# Cytochrome c oxidase subunit 7A2 like (COX7A2L), Equus caballus [F7CBF8]

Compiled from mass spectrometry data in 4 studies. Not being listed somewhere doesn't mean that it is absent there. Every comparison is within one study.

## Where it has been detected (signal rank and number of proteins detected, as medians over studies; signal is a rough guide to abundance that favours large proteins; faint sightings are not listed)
right atrium: no. 620 of 3900 (2 studies, 560 to 680)
left ventricle: no. 610 of 3600 (2 studies, 580 to 640)
left atrium: no. 610 of 3100 (3 studies, 550 to 740)
right ventricle: no. 790 of 4600 (1 study)
common digital extensor tendon: no. 2300 of 3800 (1 study)
deep digital flexor tendon: no. 2400 of 3900 (1 study)
superficial digital flexor tendon: no. 2600 of 4600 (1 study)